Title: PRA1B2 – PRA1 family protein B2 in Arabidopsis thaliana

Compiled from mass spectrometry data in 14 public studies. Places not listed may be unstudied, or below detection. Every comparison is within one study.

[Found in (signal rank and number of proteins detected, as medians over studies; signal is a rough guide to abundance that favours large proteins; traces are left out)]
  embryo [#1000 of 1900 (1 study)]
  seed [#3000 of 7800 (1 study)]
  leaf epidermis [#2000 of 3700 (1 study)]
  root [#3300 of 7600 (3 studies, 2500 to 3900)]
  seedling [#3000 of 5700 (4 studies, 2200 to 3800)]
  whole plant [#3400 of 6500 (3 studies, 1400 to 3800)]

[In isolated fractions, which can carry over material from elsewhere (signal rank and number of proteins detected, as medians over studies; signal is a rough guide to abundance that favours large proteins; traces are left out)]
  cultured cells, clathrin-coated vesicles [#640 of 3400 (1 study)]
  seed, monosomes [#1100 of 6300 (1 study)]

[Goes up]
  Arabidopsis thaliana plants | carbon starvation vs control with carbon, in atg8 nine-gene mutant | 2.7x (n=4)

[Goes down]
  seeds of Arabidopsis thaliana accession Cvi-0 | imbibed (48 h) vs after-ripened seeds, monosomal fraction | 2.6x (n=3)